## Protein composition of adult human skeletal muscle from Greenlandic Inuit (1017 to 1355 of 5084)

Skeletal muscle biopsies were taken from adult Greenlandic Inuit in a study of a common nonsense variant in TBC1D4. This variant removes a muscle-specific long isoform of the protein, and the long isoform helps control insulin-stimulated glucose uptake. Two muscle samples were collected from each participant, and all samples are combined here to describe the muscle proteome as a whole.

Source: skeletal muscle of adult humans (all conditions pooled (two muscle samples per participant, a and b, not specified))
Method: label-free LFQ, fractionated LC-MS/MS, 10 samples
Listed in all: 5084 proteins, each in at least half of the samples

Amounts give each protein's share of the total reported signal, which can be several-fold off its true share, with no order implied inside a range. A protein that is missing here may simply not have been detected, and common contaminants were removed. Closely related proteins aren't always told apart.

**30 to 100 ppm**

| gene | protein name |
| --- | --- |
| A2M | Alpha-2-macroglobulin |
| AAMP | Angio-associated migratory cell protein |
| ABCB6 | ATP-binding cassette sub-family B member 6 |
| ABI3BP | Target of Nesh-SH3 |
| ACTR1A | Alpha-centractin |
| ADD1 | Alpha-adducin |
| ADH1B | All-trans-retinol dehydrogenase [NAD(+)] ADH1B |
| AK2 | Adenylate kinase 2, mitochondrial |
| AK3 | GTP:AMP phosphotransferase AK3, mitochondrial |
| AKR1C2 | Aldo-keto reductase family 1 member C2 |
| AKR7A2 | Aflatoxin B1 aldehyde reductase member 2 |
| AKT2 | RAC-beta serine/threonine-protein kinase |
| ALAD | Delta-aminolevulinic acid dehydratase |
| ALDH1B1 | Aldehyde dehydrogenase X, mitochondrial |
| AMFR | E3 ubiquitin-protein ligase AMFR |
| ANXA11 | Annexin A11 |
| AP1B1 | AP-1 complex subunit beta-1 |
| AP1M1 | AP-1 complex subunit mu-1 |
| AP2A2 | AP-2 complex subunit alpha-2 |
| APOE | Apolipoprotein E |
| APPL1 | DCC-interacting protein 13-alpha |
| ARF3/ARF1 | ADP-ribosylation factor 3 |
| ARFGEF1 | Brefeldin A-inhibited guanine nucleotide-exchange protein 1 |
| ASH2L | Set1/Ash2 histone methyltransferase complex subunit ASH2 |
| ATP5PD | ATP synthase peripheral stalk subunit d, mitochondrial |
| ATP6V1B2 | V-type proton ATPase subunit B, brain isoform |
| ATR | Serine/threonine-protein kinase ATR |
| BAHCC1 | BAH and coiled-coil domain-containing protein 1 |
| BANF1 | Barrier-to-autointegration factor |
| BCAT2 | Branched-chain-amino-acid aminotransferase |
| BCKDHB | 2-oxoisovalerate dehydrogenase subunit beta, mitochondrial |
| BOD1L1 | Biorientation of chromosomes in cell division protein 1-like 1 |
| BSN | Protein bassoon |
| BZW2 | eIF5-mimic protein 1 |
| C17orf50 | Chromosome 17 open reading frame 50 |
| C1QBP | Complement component 1 Q subcomponent-binding protein, mitochondrial |
| C4B | Complement C4-B |
| C6orf132 | Uncharacterized protein C6orf132 |
| C7 | Complement component C7 |
| C9 | Complement component C9 |
| CAB39 | Calcium-binding protein 39 |
| CAB39L | Calcium-binding protein 39-like |
| CALM3/CALM2/CALM1 | Calmodulin-3 |
| CALR | Calreticulin |
| CAMK2D | Calcium/calmodulin-dependent protein kinase type II subunit delta |
| CAMK2G | Calcium/calmodulin-dependent protein kinase type II subunit gamma |
| CAPN5 | Calpain-5 |
| CAPZA1 | F-actin-capping protein subunit alpha-1 |
| CAT | Catalase |
| CAV3 | Caveolin-3 |
| CAVIN2 | Caveolae-associated protein 2 |
| CBR1 | Carbonyl reductase [NADPH] 1 |
| CCT5 | T-complex protein 1 subunit epsilon |
| CD36 | Platelet glycoprotein 4 |
| CD59 | CD59 glycoprotein |
| CDC42BPA | Serine/threonine-protein kinase MRCK alpha |
| CEP350 | Centrosome-associated protein 350 |
| CFL1 | Cofilin-1 |
| CLASP1 | CLIP-associating protein 1 |
| CLIP1 | CAP-Gly domain-containing linker protein 1 |
| CLK3 | Dual specificity protein kinase CLK3 |
| CLTC | Clathrin heavy chain 1 |
| COL18A1 | Collagen alpha-1(XVIII) chain |
| COL4A3 | Collagen alpha-3(IV) chain |
| COL9A2 | Collagen alpha-2(IX) chain |
| COPS6 | COP9 signalosome complex subunit 6 |
| COQ10A | Coenzyme Q-binding protein COQ10 homolog A, mitochondrial |
| COQ3 | Ubiquinone biosynthesis O-methyltransferase, mitochondrial |
| COQ5 | 2-methoxy-6-polyprenyl-1,4-benzoquinol methylase, mitochondrial |
| COQ6 | Ubiquinone biosynthesis monooxygenase COQ6, mitochondrial |
| CPT2 | Carnitine O-palmitoyltransferase 2, mitochondrial |
| CSDE1 | Cold shock domain-containing protein E1 |
| CTPS2 | CTP synthase 2 |
| CUL3 | Cullin-3 |
| CUL4A | Cullin-4A |
| CUTC | Copper homeostasis protein cutC homolog |
| CZIB | CXXC motif containing zinc binding protein |
| DAB2IP | Disabled homolog 2-interacting protein |
| DAPK2 | Death-associated protein kinase 2 |
| DCAF1 | DDB1- and CUL4-associated factor 1 |
| DCAF6 | DDB1- and CUL4-associated factor 6 |
| DCTN2 | Dynactin subunit 2 |
| DCXR | L-xylulose reductase |
| DDT/DDTL | D-dopachrome decarboxylase |
| DDX46 | Probable ATP-dependent RNA helicase DDX46 |
| DENND10/DENND10P1 | DENN domain-containing protein 10 |
| DGKZ | Diacylglycerol kinase zeta |
| DHRS7C | Dehydrogenase/reductase SDR family member 7C |
| DNAH14 | Dynein axonemal heavy chain 14 |
| DNAH3 | Dynein axonemal heavy chain 3 |
| DNAJA2 | DnaJ homolog subfamily A member 2 |
| DNAJC11 | DnaJ homolog subfamily C member 11 |
| DPP6 | A-type potassium channel modulatory protein DPP6 |
| DPT | Dermatopontin |
| DSP | Desmoplakin |
| DUSP28 | Dual specificity phosphatase 28 |
| DYNC1LI1 | Cytoplasmic dynein 1 light intermediate chain 1 |
| EEF1B2 | Elongation factor 1-beta |
| EHBP1L1 | EH domain-binding protein 1-like protein 1 |
| EIF2S1 | Eukaryotic translation initiation factor 2 subunit 1 |
| EIF4G2 | Eukaryotic translation initiation factor 4 gamma 2 |
| ENDOG | Endonuclease G, mitochondrial |
| EP300 | Histone acetyltransferase p300 |
| EPM2A | Laforin |
| EPRS1 | Bifunctional glutamate/proline--tRNA ligase |
| ERLIN2 | Erlin-2 |
| FABP5 | Fatty acid-binding protein 5 |
| FAM210A | Protein FAM210A |
| FLII | Protein flightless-1 homolog |
| FMNL3/FMNL2 | Formin-like protein 3 |
| FREM3 | FRAS1-related extracellular matrix protein 3 |
| FXR1 | RNA-binding protein FXR1 |
| GAMT | Guanidinoacetate N-methyltransferase |
| GANC | Neutral alpha-glucosidase C |
| GARIN4 | Golgi-associated RAB2 interactor protein 4 |
| GARS1 | Glycine--tRNA ligase |
| GART | Trifunctional purine biosynthetic protein adenosine-3 |
| GDI1 | Rab GDP dissociation inhibitor alpha |
| GHITM | Growth hormone-inducible transmembrane protein |
| GLRX | Glutaredoxin-1 |
| GNB1 | Guanine nucleotide-binding protein G(I)/G(S)/G(T) subunit beta-1 |
| GOLPH3 | Golgi phosphoprotein 3 |
| GPD2 | Glycerol-3-phosphate dehydrogenase, mitochondrial |
| GPX4 | Phospholipid hydroperoxide glutathione peroxidase GPX4 |
| GSTK1 | Glutathione S-transferase kappa 1 |
| GSTT1 | Glutathione S-transferase theta-1 |
| GUCY1B1 | Guanylate cyclase soluble subunit beta-1 |
| H0YL77 | Uncharacterized protein |
| HIBCH | 3-hydroxyisobutyryl-CoA hydrolase, mitochondrial |
| HJV | Hemojuvelin |
| HMGB2 | High mobility group protein B2 |
| HNRNPC | Heterogeneous nuclear ribonucleoproteins C1/C2 |
| HNRNPDL | Heterogeneous nuclear ribonucleoprotein D-like |
| HNRNPK | Heterogeneous nuclear ribonucleoprotein K |
| HNRNPM | Heterogeneous nuclear ribonucleoprotein M |
| HNRNPUL2 | Heterogeneous nuclear ribonucleoprotein U-like protein 2 |
| HSD17B10 | 3-hydroxyacyl-CoA dehydrogenase type-2 |
| HSD17B8 | (3R)-3-hydroxyacyl-CoA dehydrogenase |
| HSP90B1 | Endoplasmin |
| HSPB3 | Heat shock protein beta-3 |
| HSPE1 | 10 kDa heat shock protein, mitochondrial |
| IGHM | Immunoglobulin heavy constant mu |
| IGLL5/IGLC1 | Immunoglobulin lambda-like polypeptide 5 |
| IK | Protein Red |
| ILKAP | Integrin-linked kinase-associated serine/threonine phosphatase 2C |
| IMPACT | Protein IMPACT |
| INTS3 | Integrator complex subunit 3 |
| ISCA1 | Iron-sulfur cluster assembly 1 homolog, mitochondrial |
| ITGA7 | Integrin alpha-7 |
| ITGB4 | Integrin beta-4 |
| ITPR2 | Inositol 1,4,5-trisphosphate-gated calcium channel ITPR2 |
| IWS1 | Protein IWS1 homolog |
| JPH1 | Junctophilin-1 |
| JPH2 | Junctophilin-2 |
| KDSR | 3-ketodihydrosphingosine reductase |
| KIAA1217 | Sickle tail protein homolog |
| KIAA2013 | Uncharacterized protein KIAA2013 |
| KIRREL3 | Kin of IRRE-like protein 3 |
| KLHDC7B | Kelch domain containing 7B |
| KLHL24 | Kelch-like protein 24 |
| KPNA3 | Importin subunit alpha-4 |
| L2HGDH | L-2-hydroxyglutarate dehydrogenase, mitochondrial |
| LAMC3 | Laminin subunit gamma-3 |
| LINC02875 | Putative uncharacterized protein LINC02875 |
| LMF1 | Lipase maturation factor 1 |
| LRRC14B | Leucine-rich repeat-containing protein 14B |
| LRRC20 | Leucine-rich repeat-containing protein 20 |
| LTA4H | Leukotriene A-4 hydrolase |
| LYPLA1 | Acyl-protein thioesterase 1 |
| MAMDC2 | MAM domain-containing protein 2 |
| MAP2K6 | Dual specificity mitogen-activated protein kinase kinase 6 |
| MAPK12 | Mitogen-activated protein kinase 12 |
| MARK3 | MAP/microtubule affinity-regulating kinase 3 |
| MCM3AP | Germinal-center associated nuclear protein |
| MCM7 | DNA replication licensing factor MCM7 |
| MCU | Calcium uniporter protein, mitochondrial |
| MECP2 | Methyl-CpG-binding protein 2 |
| MED14 | Mediator of RNA polymerase II transcription subunit 14 |
| MIOS | GATOR2 complex protein MIOS |
| MLIP | Muscular LMNA-interacting protein |
| MOB4 | MOB-like protein phocein |
| MPC2 | Mitochondrial pyruvate carrier 2 |
| MPI | Mannose-6-phosphate isomerase |
| MRPS2 | Small ribosomal subunit protein uS2m |
| MRPS5 | Small ribosomal subunit protein uS5m |
| MT-ND4 | NADH-ubiquinone oxidoreductase chain 4 |
| MTCL3 | Microtubule cross-linking factor 3 |
| MTHFD1 | C-1-tetrahydrofolate synthase, cytoplasmic |
| MUSTN1 | Musculoskeletal embryonic nuclear protein 1 |
| MVP | Major vault protein |
| MYH14 | Myosin-14 |
| MYOZ3 | Myozenin-3 |
| MYPN | Myopalladin |
| NAV1 | Neuron navigator 1 |
| NDUFA5 | NADH dehydrogenase [ubiquinone] 1 alpha subcomplex subunit 5 |
| NDUFV3 | NADH dehydrogenase [ubiquinone] flavoprotein 3, mitochondrial |
| NEK10 | Serine/threonine-protein kinase Nek10 |
| NEK7 | Serine/threonine-protein kinase Nek7 |
| NIBAN1 | Protein Niban 1 |
| NID1 | Nidogen-1 |
| NID2 | Nidogen-2 |
| NOS1 | Nitric oxide synthase 1 |
| NPM1 | Nucleophosmin |
| NSF | Vesicle-fusing ATPase |
| NUTF2 | Nuclear transport factor 2 |
| OSBPL6 | Oxysterol-binding protein-related protein 6 |
| OXNAD1 | Oxidoreductase NAD-binding domain-containing protein 1 |
| PARVB | Beta-parvin |
| PBXIP1 | Pre-B-cell leukemia transcription factor-interacting protein 1 |
| PGM2 | Phosphopentomutase |
| PHKG1 | Phosphorylase b kinase gamma catalytic chain, skeletal muscle/heart isoform |
| PKD1L3 | Polycystin-1-like protein 3 |
| PMVK | Phosphomevalonate kinase |
| POLG2 | DNA polymerase subunit gamma-2 |
| POSTN | Periostin |
| POTEE | POTE ankyrin domain family member E |
| PPL | Periplakin |
| PPP1CB | Serine/threonine-protein phosphatase PP1-beta catalytic subunit |
| PPP1R10 | Serine/threonine-protein phosphatase 1 regulatory subunit 10 |
| PPP1R3A | Protein phosphatase 1 regulatory subunit 3A |
| PPP3CB | Serine/threonine-protein phosphatase 2B catalytic subunit beta isoform |
| PRKAB2 | 5'-AMP-activated protein kinase subunit beta-2 |
| PRKCQ | Protein kinase C theta type |
| PRMT5 | Protein arginine N-methyltransferase 5 |
| PRRC2C | Protein PRRC2C |
| PSMA2 | Proteasome subunit alpha type-2 |
| PSMA3 | Proteasome subunit alpha type-3 |
| PSMB1 | Proteasome subunit beta type-1 |
| PSMB5 | Proteasome subunit beta type-5 |
| PSMB6 | Proteasome subunit beta type-6 |
| PSMB7 | Proteasome subunit beta type-7 |
| PSMC5 | 26S proteasome regulatory subunit 8 |
| PTCD1 | Pentatricopeptide repeat-containing protein 1, mitochondrial |
| PTGES2 | Prostaglandin E synthase 2 |
| PTGES3 | Prostaglandin E synthase 3 |
| PTGR2 | Prostaglandin reductase 2 |
| PXDN | Peroxidasin homolog |
| RAB1A | Ras-related protein Rab-1A |
| RAB2A | Ras-related protein Rab-2A |
| RAB7A | Ras-related protein Rab-7a |
| RACK1 | Small ribosomal subunit protein RACK1 |
| RANBP3 | Ran-binding protein 3 |
| RBM12 | RNA-binding protein 12 |
| RBM15B | Putative RNA-binding protein 15B |
| RBM6 | RNA-binding protein 6 |
| RBMXL1 | RNA binding motif protein, X-linked-like-1 |
| RCC1L | RCC1-like G exchanging factor-like protein |
| RDX | Radixin |
| REXO1 | RNA exonuclease 1 homolog |
| RHOA | Transforming protein RhoA |
| RMND5A | E3 ubiquitin-protein transferase RMND5A |
| RNF213 | E3 ubiquitin-protein ligase RNF213 |
| RNPEP | Aminopeptidase B |
| RPA1 | Replication protein A 70 kDa DNA-binding subunit |
| RPL11 | Large ribosomal subunit protein uL5 |
| RPL14 | Large ribosomal subunit protein eL14 |
| RPL17 | Large ribosomal subunit protein uL22 |
| RPL18A | Large ribosomal subunit protein eL20 |
| RPL19 | Large ribosomal subunit protein eL19 |
| RPL22 | Large ribosomal subunit protein eL22 |
| RPL23A | Large ribosomal subunit protein uL23 |
| RPL26 | Large ribosomal subunit protein uL24 |
| RPL27 | Large ribosomal subunit protein eL27 |
| RPL3L | Ribosomal protein uL3-like |
| RPL7 | Large ribosomal subunit protein uL30 |
| RPL8 | Large ribosomal subunit protein uL2 |
| RPLP0/RPLP0P6 | Large ribosomal subunit protein uL10 |
| RPS15A | Small ribosomal subunit protein uS8 |
| RPS4X | Small ribosomal subunit protein eS4, X isoform |
| RPS7 | Small ribosomal subunit protein eS7 |
| RPS9 | Small ribosomal subunit protein uS4 |
| RPSA | Small ribosomal subunit protein uS2 |
| RRAGD | Ras-related GTP-binding protein D |
| RUSF1 | RUS family member 1 |
| SACS | Sacsin |
| SAMD11 | Sterile alpha motif domain containing 11 |
| SARM1 | NAD(+) hydrolase SARM1 |
| SCAF1 | Splicing factor, arginine/serine-rich 19 |
| SDHC | Succinate dehydrogenase cytochrome b560 subunit, mitochondrial |
| SERPINC1 | Antithrombin-III |
| SESN1 | Sestrin-1 |
| SET/SETSIP | Protein SET |
| SGCB | Beta-sarcoglycan |
| SHF | Src homology 2 domain containing F |
| SLC16A10 | Monocarboxylate transporter 10 |
| SLC25A20 | Mitochondrial carnitine/acylcarnitine carrier protein |
| SLC2A1 | Solute carrier family 2, facilitated glucose transporter member 1 |
| SLC4A1 | Band 3 anion transport protein |
| SNTA1 | Alpha-1-syntrophin |
| SPATA31H1 | Spermatogenesis-associated protein 31H1 |
| SPTA1 | Spectrin alpha chain, erythrocytic 1 |
| SRGAP2 | SLIT-ROBO Rho GTPase-activating protein 2 |
| SRI | Sorcin |
| SRM | Spermidine synthase |
| SRRM3 | Serine/arginine repetitive matrix protein 3 |
| STAC3 | SH3 and cysteine-rich domain-containing protein 3 |
| STX18 | Syntaxin-18 |
| SUGP2 | SURP and G-patch domain-containing protein 2 |
| TARS1 | Threonine--tRNA ligase 1, cytoplasmic |
| TBC1D2B | TBC1 domain family member 2B |
| THRAP3 | Thyroid hormone receptor-associated protein 3 |
| TIMM50 | Mitochondrial import inner membrane translocase subunit TIM50 |
| TMEM109 | Voltage-gated monoatomic cation channel TMEM109 |
| TMEM205 | Transmembrane protein 205 |
| TMT1A | Thiol S-methyltransferase TMT1A |
| TRIM24 | Transcription intermediary factor 1-alpha |
| TRIM25 | E3 ubiquitin/ISG15 ligase TRIM25 |
| TRIM63 | E3 ubiquitin-protein ligase TRIM63 |
| TRIP12 | E3 ubiquitin-protein ligase TRIP12 |
| TTR | Transthyretin |
| TUBA8 | Tubulin alpha-8 chain |
| TWF2 | Twinfilin-2 |
| TXLNB | Beta-taxilin |
| TXNDC12 | Thioredoxin domain-containing protein 12 |
| TXNRD2 | Thioredoxin reductase 2, mitochondrial |
| UBE2L3/UBE2L5 | Ubiquitin-conjugating enzyme E2 L3 |
| UBE2N | Ubiquitin-conjugating enzyme E2 N |
| UBE2V1 | Ubiquitin-conjugating enzyme E2 variant 1 |
| UBR5 | E3 ubiquitin-protein ligase UBR5 |
| UEVLD | Ubiquitin-conjugating enzyme E2 variant 3 |
| UNC45B | Protein unc-45 homolog B |
| UQCRH/UQCRHL | Cytochrome b-c1 complex subunit 6, mitochondrial |
| VEZT | Vezatin |
| VLDLR | Very low-density lipoprotein receptor |
| VPS18 | Vacuolar protein sorting-associated protein 18 homolog |
| VPS51 | Vacuolar protein sorting-associated protein 51 homolog |
| WARS1 | Tryptophan--tRNA ligase, cytoplasmic |
| WDR13 | WD repeat-containing protein 13 |
| WIPI1 | WD repeat domain phosphoinositide-interacting protein 1 |
| XPC | DNA repair protein complementing XP-C cells |
| XPO7 | Exportin-7 |
| YARS2 | Tyrosine--tRNA ligase, mitochondrial |
| YLPM1 | YLP motif-containing protein 1 |
| YTHDC2 | 3'-5' RNA helicase YTHDC2 |
| YWHAB | 14-3-3 protein beta/alpha |
| YWHAZ | 14-3-3 protein zeta/delta |
| ZER1 | Protein zer-1 homolog |
| ZNF541 | Zinc finger protein 541 |
| ZNF638 | Zinc finger protein 638 |